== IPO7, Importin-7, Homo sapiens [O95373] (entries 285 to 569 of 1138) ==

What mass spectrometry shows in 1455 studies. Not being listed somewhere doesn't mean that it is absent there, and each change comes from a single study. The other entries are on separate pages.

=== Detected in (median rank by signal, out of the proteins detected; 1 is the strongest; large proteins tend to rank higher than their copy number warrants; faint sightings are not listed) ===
• meibomian gland carcinoma cells; no. 550 of 3800 (1 study)
• iPSC-derived cortical neurons; no. 660 of 5500 (2 studies, 600 to 730)
• patient-derived tumoroids; no. 730 of 6600 (1 study)
• NCI-H838 cells; no. 500 of 3100 (1 study)
• ventricular zone; no. 460 of 2600 (1 study)
• urothelial tumoroids; no. 560 of 3800 (1 study)
• ALL-SIL cells; no. 520 of 3300 (1 study)
• renal proximal tubular epithelial cells (Homo sapiens with BK polyomavirus); no. 780 of 7500 (1 study)
• U937 cells; no. 660 of 5400 (6 studies, 520 to 1600)
• lymphoblastoid cells; no. 550 of 3600 (2 studies, 430 to 660)
• NUGC cells; no. 430 of 2200 (1 study)
• LS180 cells; no. 950 of 11000 (1 study)
• HCT116 cells; no. 650 of 5100 (34 studies, middle half 540 to 790)
• Huh7 cells; no. 760 of 6900 (13 studies, middle half 600 to 1000)
• brain endothelial cells; no. 840 of 8500 (1 study)
• fibroblasts; no. 690 of 5700 (6 studies, 290 to 1800)
• DAOY cells; no. 710 of 5900 (2 studies, 390 to 1000)
• SF188 cells; no. 480 of 2800 (1 study)
• cerebral organoids; no. 700 of 5700 (8 studies, middle half 620 to 1200)
• stem cell-derived cardiomyocyte aggregates; no. 580 of 4000 (1 study)
• AGS cells; no. 670 of 5300 (3 studies, 620 to 680)
• ES-2 cells; no. 640 of 4800 (1 study)
• trophectoderm stem cells; no. 510 of 3000 (1 study)
• Hs 766T cells; no. 460 of 2400 (2 studies, 370 to 540)
• epithelial cells; no. 500 of 2900 (1 study)
• medulloblastoma; no. 820 of 7700 (2 studies, 720 to 920)
• H226 cells; no. 530 of 3100 (1 study)
• HD-MB03 cells; no. 620 of 4300 (2 studies, 500 to 740)
• HSMM-C3 cells; no. 600 of 4100 (1 study)
• A431 cells; no. 740 of 6200 (4 studies, 650 to 1100)
• HBEC3-KT cells; no. 640 of 4600 (1 study)
• KARPAS-45 cells; no. 550 of 3400 (1 study)
• LN-18 cells; no. 450 of 2300 (1 study)
• A375R cells; no. 710 of 5600 (1 study)
• pluripotent stem cells; no. 720 of 5600 (1 study)
• HCC827 cells; no. 640 of 4500 (2 studies, 220 to 1100)
• 3D bone model; no. 550 of 3300 (1 study)
• NBL-S cells; no. 600 of 3900 (1 study)
• umbilical vein endothelial cells; no. 620 of 4100 (6 studies, 410 to 910)
• HT-29 cells; no. 810 of 7100 (6 studies, 430 to 2300)
• THP-1 cells; no. 640 of 4400 (20 studies, middle half 480 to 970)
• kidney endothelial cells; no. 890 of 8500 (1 study)
• differentiated neural progenitor cells; no. 750 of 5900 (1 study)
• urothelial tumor cells; no. 590 of 3700 (1 study)
• BT40 cells; no. 660 of 4600 (1 study)
• NCI-H2030 cells; no. 730 of 5600 (2 studies, 530 to 930)
• embryonic stem cells; no. 830 of 7100 (6 studies, 560 to 1500)
• SK-MEL-239 cells; no. 670 of 4700 (1 study)
• H441 cells; no. 860 of 7600 (3 studies, 710 to 1900)
• intrahepatic cholangiocarcinoma cell lines; no. 510 of 2700 (1 study)
• brain microvascular endothelial cells; no. 690 of 4900 (5 studies, 570 to 1200)
• KGN cells; no. 640 of 4100 (3 studies, 420 to 860)
• iPSC-derived endothelial cells; no. 820 of 6700 (1 study)
• SKOV3-IP1 cells; no. 790 of 6300 (1 study)
• OCI-Ly1 cells; no. 890 of 7900 (1 study)
• bone marrow reticulocytes; no. 420 of 1700 (1 study)
• RMG-1 cells; no. 500 of 2500 (1 study)
• DKFZ-BT66 cells; no. 760 of 5700 (1 study)
• HFFF-TERT fibroblasts (Homo sapiens with Human betaherpesvirus 5); no. 850 of 7000 (2 studies, 580 to 1100)
• red blood cells; no. 290 of 800 (4 studies, 170 to 350)
• kidney tubular epithelial cells; no. 980 of 9200 (1 study)
• renal proximal tubular epithelial cells; no. 890 of 7500 (1 study)
• THP-1 macrophages (Homo sapiens with Vaccinia virus); no. 870 of 7200 (1 study)
• 22Rv1 cells; no. 740 of 5100 (8 studies, middle half 610 to 850)
• cultured adipocytes; no. 800 of 6000 (1 study)
• Ramos cells; no. 700 of 4500 (5 studies, 440 to 1400)
• HMy2.C1R cells; no. 920 of 7700 (1 study)
• lung endothelial cells; no. 960 of 8500 (1 study)
• Hs 578T cells; no. 780 of 5600 (2 studies, 620 to 950)
• hepatic stellate cells; no. 840 of 6400 (1 study)
• UMRC-2 cells; no. 510 of 2400 (1 study)
• medulloblastoma tumor; no. 950 of 8300 (1 study)
• pluripotent stem cell-derived neurons; no. 670 of 4100 (1 study)
• fibroblasts (Homo sapiens with Murine respirovirus); no. 900 of 7300 (1 study)
• colorectal cancer organoids; no. 720 of 4600 (4 studies, 310 to 760)
• HPAC cells; no. 520 of 2400 (3 studies, 250 to 610)
• CCRF-CEM cells; no. 640 of 3600 (1 study)
• foreskin fibroblasts; no. 580 of 3000 (3 studies, 530 to 790)
• MM.1S cells; no. 800 of 5600 (8 studies, middle half 650 to 1200)
• HPDE cells; no. 540 of 2500 (1 study)
• aortic endothelial cells; no. 830 of 6100 (2 studies, 570 to 1100)
• hippocampal graft (Homo sapiens with Mus musculus); no. 930 of 7600 (1 study)
• AML cells; no. 820 of 5800 (4 studies, 480 to 1700)
• SIG-M5 cells; no. 820 of 5800 (1 study)
• skin dermal-epidermal junction; no. 330 of 920 (1 study)
• brain organoids (Homo sapiens with Oropouche virus); no. 780 of 5200 (1 study)
• Calu-3 cells; no. 930 of 7400 (2 studies, 740 to 1100)
• MKN cells; no. 510 of 2200 (1 study)
• pleura; no. 810 of 5500 (1 study)
• Huh7 cells (Homo sapiens with MERS coronavirus); no. 900 of 6900 (1 study)
• ERα-CALUX cells; no. 750 of 4700 (1 study)
• HFFF2 cells; no. 900 of 6700 (1 study)
• MCF10A cells; no. 740 of 4500 (10 studies, middle half 600 to 940)
• RD cells (Homo sapiens with Enterovirus A71); no. 560 of 2600 (1 study)
• VCaP cells; no. 870 of 6300 (2 studies, 630 to 1100)
• HepAD38 cells; no. 730 of 4400 (1 study)
• MOLT-4 cells; no. 830 of 5600 (2 studies, 670 to 990)
• cardiac endothelial cells; no. 1000 of 8400 (1 study)
• reticulocytes; no. 380 of 1200 (1 study)
• podocytes; no. 580 of 2700 (2 studies, 310 to 850)
• prostate cancer cells; no. 950 of 7100 (3 studies, 950 to 1200)
• HPB-ALL cells; no. 650 of 3200 (1 study)
• pancreatic duct-like organoids; no. 820 of 5200 (2 studies, 580 to 1100)
• HaCaT cells; no. 650 of 3200 (8 studies, middle half 500 to 890)
• H9 embryonic stem cells; no. 770 of 4600 (1 study)
• LOUCY cells; no. 700 of 3600 (1 study)
• platelets; no. 640 of 3100 (7 studies, 550 to 1300)
• H1975 cells; no. 640 of 3000 (1 study)
• Huh7 xenograft tumor (Homo sapiens with Mus musculus); no. 770 of 4400 (1 study)
• blood platelets; no. 590 of 2600 (4 studies, 400 to 770)
• SGBS preadipocytes; no. 590 of 2600 (1 study)
• myoblasts; no. 600 of 2700 (2 studies, 380 to 820)
• Caki-1 cells; no. 550 of 2200 (3 studies, 330 to 660)
• HPAF-II cells; no. 720 of 3800 (2 studies, 700 to 740)
• KYSE-270 cells; no. 1100 of 8300 (1 study)
• cancer-associated fibroblasts; no. 960 of 6700 (2 studies, 820 to 1100)
• SK-N-SH cells (Homo sapiens with Japanese encephalitis virus); no. 660 of 3200 (1 study)
• NCH82 cells; no. 600 of 2600 (1 study)
• Caki-2 cells; no. 540 of 2100 (2 studies, 530 to 540)
• THP-1 macrophages; no. 740 of 4000 (10 studies, middle half 600 to 880)
• lens; no. 350 of 880 (2 studies, 290 to 410)
• jejunal enteroids; no. 970 of 6700 (1 study)
• blastocyst; no. 910 of 5800 (1 study)
• SEM cells; no. 1100 of 8100 (1 study)
• HEL cells; no. 890 of 5500 (1 study)
• iPSC-derived cardiomyocytes; no. 820 of 4600 (8 studies, middle half 630 to 1100)
• NB4 cells; no. 840 of 4900 (2 studies, 530 to 1200)
• pancreatic cancer cell lines; no. 720 of 3500 (1 study)
• embryo; no. 420 of 1200 (1 study)
• MD55A3 cells; no. 1100 of 7700 (1 study)
• circulating osteoprogenitor cells; no. 650 of 2900 (1 study)
• glioblastoma stem cells; no. 660 of 2900 (2 studies, 210 to 1100)
• SK-OV-3 cells; no. 810 of 4400 (4 studies, 490 to 1100)
• pericytes (Homo sapiens with Human immunodeficiency virus 1 with Severe acute respiratory syndrome coronavirus 2); no. 990 of 6500 (1 study)
• LPS141 cells; no. 1000 of 6600 (1 study)
• ABC-1 cells; no. 710 of 3300 (1 study)
• dermal fibroblasts; no. 900 of 5300 (10 studies, middle half 620 to 1300)
• LNCaP cells; no. 870 of 5000 (8 studies, middle half 620 to 990)
• RH36 cells; no. 800 of 4300 (1 study)
• endothelial colony forming cells; no. 1100 of 8300 (1 study)
• pericytes; no. 1000 of 6500 (1 study)
• SW48 cells; no. 720 of 3400 (1 study)
• THP-1 cells (Homo sapiens with Mycobacterium marinum); no. 680 of 3100 (1 study)
• mesenchymal stem cells; no. 860 of 4800 (4 studies, 540 to 1600)
• PEER cells; no. 720 of 3400 (1 study)
• skin organoid epidermis; no. 1100 of 7100 (1 study)
• low-density neutrophils; no. 720 of 3200 (1 study)
• cancer cell lines; no. 1000 of 6900 (2 studies, 380 to 1700)
• BEAS-2B cells; no. 630 of 2500 (3 studies, 600 to 1300)
• AC16 cells (Homo sapiens with Severe acute respiratory syndrome coronavirus 2); no. 830 of 4400 (1 study)
• H460 cells; no. 870 of 4800 (2 studies, 450 to 1300)
• cortical plate; no. 640 of 2600 (1 study)
• MCF-7 cells; no. 820 of 4200 (35 studies, middle half 620 to 1100)
• germinal vesicle oocytes; no. 980 of 6000 (1 study)
• OKF6/TERT1 cells; no. 820 of 4100 (1 study)
• blood outgrowth endothelial cells; no. 1200 of 8300 (1 study)
• lung adenocarcinoma cells; no. 1100 of 7100 (2 studies)
• HSB-2 cells; no. 740 of 3300 (1 study)
• activated CD4+ T cells; no. 750 of 3400 (1 study)
• midbrain organoids; no. 850 of 4400 (2 studies, 420 to 1300)
• telencephalic organoids; no. 990 of 5900 (1 study)
• NCM460 cells; no. 470 of 1300 (1 study)
• HGEK-16 gingival keratinocytes (Homo sapiens with Aggregatibacter actinomycetemcomitans); no. 740 of 3300 (1 study)
• T-ALL cells; no. 890 of 4800 (2 studies, 810 to 970)
• liver endothelial cells; no. 1200 of 8400 (1 study)
• keratinocytes; no. 830 of 4100 (6 studies, 290 to 1300)
• adipose-derived stem cells; no. 720 of 3100 (1 study)
• T47D cells; no. 850 of 4300 (8 studies, middle half 800 to 930)
• neuroblastoma cells; no. 680 of 2700 (2 studies, 580 to 770)
• gingival fibroblasts (Homo sapiens with Human alphaherpesvirus 1); no. 940 of 5200 (1 study)
• HepG2 cells; no. 1000 of 6000 (20 studies, middle half 670 to 1400)
• ovarian tumor; no. 1100 of 7300 (3 studies, 1000 to 1300)
• 2-cell embryo; no. 1000 of 6100 (1 study)
• hCMEC/D3 cells; no. 970 of 5500 (2 studies, 710 to 1200)
• imBMEP-A cells; no. 780 of 3500 (1 study)
• LNCaP-abl cells; no. 570 of 1900 (1 study)
• SK-N-SH cells (Homo sapiens with West Nile virus); no. 750 of 3200 (1 study)
• premotor cortex; no. 800 of 3700 (1 study)
• neural stem cell spheroids; no. 680 of 2600 (1 study)
• frontal lobe; no. 720 of 3000 (1 study)
• SD-1 cells; no. 1000 of 5700 (1 study)
• colon organoids; no. 780 of 3300 (3 studies, 370 to 1300)
• iPSC-derived cardioids; no. 910 of 4600 (1 study)
• skeletal muscle myotubes; no. 790 of 3400 (2 studies, 200 to 1400)
• MO3.13 cells; no. 580 of 1800 (4 studies, 210 to 850)
• bone marrow mesenchymal stromal cells; no. 940 of 4800 (2 studies, 660 to 1200)
• synovial fibroblasts; no. 860 of 4100 (2 studies, 720 to 1000)
• melanoma; no. 1200 of 7300 (3 studies, 410 to 1700)
• LGG275 astrocytoma cells; no. 990 of 5300 (1 study)
• JHOC-5 cells; no. 1100 of 6900 (2 studies, 990 to 1300)
• colon cancer cells; no. 1100 of 6100 (1 study)
• bone marrow mesenchymal progenitor cells; no. 800 of 3500 (1 study)
• iPSC-derived midbrain progenitor cells; no. 1100 of 6700 (1 study)
• limbal epithelial stem cells; no. 880 of 4100 (1 study)
• BT-549 cells; no. 1100 of 5900 (4 studies, 580 to 1300)
• MKN45 cells; no. 680 of 2400 (1 study)
• intracellular in epithelial cells (Pseudomonas aeruginosa with Homo sapiens); no. 900 of 4200 (1 study)
• neural progenitor cells; no. 1100 of 5700 (5 studies, 480 to 1900)
• MEG-01 cells; no. 1200 of 7300 (2 studies, 720 to 1700)
• hepatic progenitor cells; no. 810 of 3400 (1 study)
• NB1 cells; no. 1300 of 8300 (2 studies, 730 to 1800)
• hepatocyte-like cells; no. 800 of 3300 (1 study)
• heart left ventricle; no. 1000 of 5500 (3 studies, 990 to 1500)
• Huh7 cells (Homo sapiens with Severe acute respiratory syndrome coronavirus 2); no. 1100 of 5900 (2 studies, 910 to 1200)
• epidermis of skin equivalent; no. 850 of 3700 (1 study)
• coronary artery endothelial cells; no. 880 of 3900 (4 studies, 500 to 1600)
• bone marrow stromal cells; no. 750 of 2800 (2 studies, 480 to 1000)
• granulosa cells; no. 900 of 4000 (4 studies, 680 to 1500)
• naive T cells; no. 1000 of 5400 (1 study)
• CA1 region of hippocampus; no. 1000 of 5300 (1 study)
• Huh7 cells (Homo sapiens with SARS coronavirus); no. 1100 of 6500 (1 study)
• induced neurons; no. 1100 of 5900 (5 studies, 620 to 1600)
• memory T cells; no. 1100 of 5500 (1 study)
• iPSC-derived podocytes; no. 840 of 3400 (1 study)
• acute myeloid leukemia cells; no. 960 of 4300 (1 study)
• bone marrow plasma cells; no. 1000 of 4900 (2 studies, 910 to 1200)
• T cells; no. 910 of 3900 (6 studies, 420 to 1700)
• RPMI-8226 cells; no. 1200 of 6200 (2 studies, 570 to 1700)
• peripheral blood leukemia cells; no. 1100 of 5600 (3 studies, 1000 to 1300)
• SK-N-SH cells; no. 850 of 3300 (1 study)
• embryoid bodies; no. 1300 of 7200 (1 study)
• maternal-fetal contact region; no. 520 of 1200 (1 study)
• HGEK-16 gingival keratinocytes (Homo sapiens with Aggregatibacter aphrophilus with Aggregatibacter actinomycetemcomitans); no. 860 of 3300 (1 study)
• metastatic pancreatic ductal adenocarcinoma tumor; no. 1200 of 7000 (1 study)
• hematopoietic stem cells; no. 880 of 3500 (1 study)
• myoblasts (Homo sapiens with Zika virus); no. 860 of 3300 (1 study)
• placenta; no. 600 of 1600 (1 study)
• iPSC-derived microglia; no. 1200 of 6500 (3 studies, 560 to 1200)
• CHP-212 cells; no. 660 of 1900 (1 study)
• intestinal organoid monolayers (Homo sapiens with microbial community); no. 1200 of 6300 (1 study)
• CD34+ bone marrow cells; no. 970 of 4100 (1 study)
• MDA-MB-435 cells; no. 680 of 2000 (1 study)
• CD4+ CAR-T cells; no. 1100 of 5100 (1 study)
• monocyte-derived mature dendritic cells (Homo sapiens with Human alphaherpesvirus 2); no. 950 of 3900 (1 study)
• lung tumor; no. 1100 of 4700 (5 studies, 840 to 2300)
• SiHa cells (Homo sapiens with Human papillomavirus type 16); no. 960 of 3900 (1 study)
• HaCaT cells (Homo sapiens with Human alphaherpesvirus 1); no. 1200 of 5800 (1 study)
• OVSAHO cells; no. 1100 of 5000 (1 study)
• mature monocyte-derived dendritic cells (Homo sapiens with human herpesvirus 2); no. 950 of 3800 (1 study)
• liver metastasis; no. 1300 of 7000 (1 study)
• monocyte-derived mature dendritic cells (Homo sapiens with Human alphaherpesvirus 1); no. 960 of 3900 (1 study)
• infected red blood cells (Plasmodium falciparum with Homo sapiens); no. 680 of 1900 (1 study)
• CD4+ T cells; no. 1400 of 7700 (3 studies, 1000 to 2500)
• PNT1A cells; no. 1100 of 5300 (1 study)
• neuroepithelial stem cells; no. 890 of 3200 (1 study)
• IMR-32 cells; no. 880 of 3200 (1 study)
• olfactory neuroepithelial cells; no. 850 of 2900 (1 study)
• pericytes (Homo sapiens with Severe acute respiratory syndrome coronavirus 2); no. 1300 of 6500 (1 study)
• iPSC-derived astrocytes; no. 1300 of 6800 (4 studies, 930 to 1700)
• cholangiocytes; no. 1400 of 7500 (1 study)
• CFPAC-1 cells; no. 740 of 2200 (2 studies, 620 to 860)
• IGROV1 cells; no. 1100 of 5200 (1 study)
• HGEK-16 gingival keratinocytes; no. 880 of 3100 (1 study)
• SK-N-BE(2)-C cells; no. 1100 of 4700 (1 study)
• pancreatic ductal adenocarcinoma cells; no. 610 of 1400 (1 study)
• pancreatic stroma; no. 1200 of 5300 (1 study)
• metastatic tumor; no. 740 of 2100 (1 study)
• ARPE-19 cells; no. 1300 of 6600 (2 studies, 1100 to 1600)
• retinal pigment epithelium; no. 1400 of 7100 (1 study)
• HEK293T cells (Homo sapiens with Human immunodeficiency virus 1); no. 490 of 890 (1 study)
• lung; no. 1200 of 5300 (6 studies, 880 to 1700)
• olfactory bulb; no. 900 of 3000 (2 studies, 880 to 930)
• HGEK-16 gingival keratinocytes (Homo sapiens with Aggregatibacter aphrophilus); no. 940 of 3300 (1 study)
• SK-N-SH cells (Homo sapiens with Severe acute respiratory syndrome coronavirus 2); no. 1100 of 4600 (1 study)
• monocyte-derived mature dendritic cells; no. 1000 of 3900 (1 study)
• colorectal tumor; no. 1000 of 4000 (5 studies, 800 to 1600)
• monocyte-derived macrophages; no. 1100 of 4300 (9 studies, middle half 1000 to 1900)
• LN-229 cells; no. 890 of 2900 (1 study)
• dentate gyrus; no. 1200 of 4900 (1 study)
• entorhinal cortex; no. 1200 of 4800 (1 study)
• type 2 skeletal muscle fibers; no. 730 of 1900 (1 study)
• perirhinal cortex; no. 1200 of 4900 (1 study)
• BPH1 cells; no. 670 of 1600 (1 study)
• myotubes; no. 850 of 2500 (3 studies, 510 to 1200)
• Jurkat cells; no. 1300 of 6200 (17 studies, middle half 880 to 1500)
• prostate cancer organoids; no. 1400 of 7100 (1 study)
• MCF7 and T47D cells; no. 1500 of 7400 (1 study)
• retina; no. 1100 of 4100 (2 studies, 840 to 1300)
• EBC-1 cells; no. 1200 of 5000 (2 studies, 980 to 1400)
• SUP-T1 cells; no. 890 of 2700 (2 studies, 770 to 1000)
• glioblastoma tumor; no. 970 of 3100 (1 study)
• induced regulatory T cells; no. 1000 of 3500 (1 study)
• astrocytes; no. 1100 of 4000 (3 studies, 1100 to 1700)
• H1688 cells; no. 810 of 2200 (1 study)
• LS174T cells; no. 1200 of 4700 (2 studies)